# NAE 18:1

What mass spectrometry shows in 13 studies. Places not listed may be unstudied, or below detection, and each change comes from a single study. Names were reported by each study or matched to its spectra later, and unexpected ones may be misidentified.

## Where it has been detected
- blood plasma (Homo sapiens)  4 studies
- bronchoalveolar lavage fluid (Macaca mulatta)  1 study
- blood plasma (Macaca mulatta)  1 study
- left lung (Macaca mulatta)  1 study
- right lung (Macaca mulatta)  1 study
- trachea (Macaca mulatta)  1 study
- brain (Mesocricetus auratus)  1 study
- eye (Mus musculus)  1 study
- skeletal muscle (Mus musculus)  1 study
- small intestine (Mus musculus)  1 study
- adipose tissue (Mus musculus)  1 study
- lung (Mus musculus)  1 study
- blood serum (Mus musculus)  1 study
- liver (Mus musculus)  1 study
- brain (Mus musculus)  1 study
- blood plasma (Ovis aries)  1 study
- adipose tissue (Ovis aries)  1 study
- pulmonary artery (Ovis aries)  1 study
- hypothalamus (Rattus norvegicus)  1 study

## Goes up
- NAFLD vs healthy control — blood plasma of adult humans — 1.8x (n=18)
- high-fat diet vs normal diet — serum of 6-week-old female CB-17 SCID mice — 1.5x (n=5)

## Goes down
- chronic hypoxia vs normoxia — adipose tissue of 2-week-old newborn lambs — 7x (n=5)
- chronic hypoxia vs normoxia — arterial plasma of fetal sheep — 2x (n=4)